Serum metabolites in children with acute myeloid leukemia at diagnosis (positive-ion LC-MS)

Serum was collected at diagnosis, before any chemotherapy, from children with acute myeloid leukemia (AML) treated on a clinical trial, and profiled by reversed-phase liquid chromatography–mass spectrometry in positive ion mode. AML is a cancer of myeloid blood precursors. The patient group included both those who later responded to treatment and those who did not. Positive-mode detection favours amines and other easily protonated compounds such as amino acids, carnitine and creatine.

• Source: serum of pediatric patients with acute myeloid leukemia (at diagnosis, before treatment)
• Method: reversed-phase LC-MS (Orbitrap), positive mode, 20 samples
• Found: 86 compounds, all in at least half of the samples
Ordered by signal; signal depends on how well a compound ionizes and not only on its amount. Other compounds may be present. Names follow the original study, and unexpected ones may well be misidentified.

| metabolite | detected in |
| --- | --- |
| Leucine | 20/20 |
| Phenylalanine | 20/20 |
| Valine or 5-Aminopentanoic acid or Norvaline | 20/20 |
| Carnitine | 20/20 |
| Isoleucine | 20/20 |
| Proline | 20/20 |
| Glutamine | 20/20 |
| Creatine | 20/20 |
| Betaine | 20/20 |
| Hypoxanthine | 20/20 |
| Creatinine | 20/20 |
| Hexose | 20/20 |
| Uric acid | 20/20 |
| Tyrosine | 20/20 |
| Pyroglutamic acid | 20/20 |
| Tryptophan | 20/20 |
| Histidine | 20/20 |
| Methylhistidine | 20/20 |
| Threonine or Homoserine | 20/20 |
| Arginine | 20/20 |
| Pipecolic acid | 20/20 |
| LPC 16:0 | 20/20 |
| Acetaminophen | 20/20 |
| 6-Deoxyhexose | 20/20 |
| N-Acetylalanine | 20/20 |
| Alanine or Sarcosine | 20/20 |
| GABA | 20/20 |
| Citrulline | 20/20 |
| LPC 18:0 | 20/20 |
| O-Acetylserine | 20/20 |
| Hydroxyproline | 20/20 |
| Nicotinamide | 20/20 |
| N-Acetylglycine | 20/20 |
| N6,N6,N6-Trimethyllysine | 20/20 |
| N-Acetylserine | 20/20 |
| Allantoin | 20/20 |
| 3-Methyl-2-oxindole | 20/20 |
| Serine | 20/20 |
| Dihydrouracil | 20/20 |
| Urocanic acid | 20/20 |
| Taurine | 20/20 |
| Pentose | 20/20 |
| Phosphocholine | 20/20 |
| Asparagine | 20/20 |
| Glucosamine or Mannosamine | 20/20 |
| 4-Guanidinobutanoic acid | 20/20 |
| 3-Aminoisobutyric acid | 20/20 |
| Aspartic acid | 20/20 |
| LPC 16:1 | 20/20 |
| Phenethylamine | 20/20 |
| Uridine | 20/20 |
| Glycine | 20/20 |
| Methionine | 20/20 |
| Histamine | 20/20 |
| N-Formylglycine | 20/20 |
| 2-Aminophenol | 20/20 |
| 4-Acetamidobutanoic acid | 20/20 |
| Cysteic acid | 20/20 |
| Gluconic acid or Gulonolactone | 20/20 |
| 5-Methylcytosine | 20/20 |
| Succinic acid | 20/20 |
| N-Acetylhexosamine | 20/20 |
| Uracil | 20/20 |
| trans-Cinnamic acid | 20/20 |
| Pantothenic acid | 20/20 |
| Quinaldic acid | 19/20 |
| LPE 18:1 | 20/20 |
| 4-Hydroxyphenylglycine | 20/20 |
| Citric acid | 20/20 |
| N-Acetylaspartic acid | 20/20 |
| N-Acetylputrescine | 20/20 |
| Hexitol | 20/20 |
| Methyl indole-3-acetate | 20/20 |
| 3-Ureidopropionic acid | 20/20 |
| Hexose disaccharide | 20/20 |
| Hippuric acid | 20/20 |
| D-Malic acid | 20/20 |
| Guanine | 20/20 |
| N-Amidinoaspartic acid | 20/20 |
| Thymine | 20/20 |
| Methyl beta-D-galactoside | 20/20 |
| Galactosamine | 20/20 |
| Hexose 6-phosphate | 20/20 |
| DOPA | 20/20 |
| Tyramine | 20/20 |
| Isocitric acid | 20/20 |

Leucine, phenylalanine and valine give the strongest signals, followed by carnitine, isoleucine, proline, glutamine, creatine and betaine, a typical profile for serum in this ionization mode. Acetaminophen was detected, most likely from medication given to the patients rather than from their own metabolism. Signal intensity also depends on how well each compound ionizes, so ranks across different compounds are only a rough guide to their relative amounts.